PA5359 Lipoprotein in Pseudomonas aeruginosa

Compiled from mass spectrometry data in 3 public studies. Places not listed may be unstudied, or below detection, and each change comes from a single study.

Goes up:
hydrogen peroxide (2 h) vs untreated 2 h control, in Pseudomonas aeruginosa clinical isolate LESB58 grown in cation-adjusted Mueller-Hinton broth: 9.7× (n=4)
oxaborole-resistant mutant 5 vs wild type, in Pseudomonas aeruginosa cultured in LB medium to early stationary phase: quantified only in Mutant 5 (n=4)
oxaborole-resistant mutant 7 vs wild type, in Pseudomonas aeruginosa cultured in LB medium to early stationary phase: quantified only in Mutant 7 (n=4)
oxaborole-resistant mutant 10 vs wild type, in Pseudomonas aeruginosa cultured in LB medium to early stationary phase: quantified only in Mutant 10 (n=4)
10 µM D3 vs DMSO, in Pseudomonas aeruginosa PAO1 cells: 1.8× (n=4)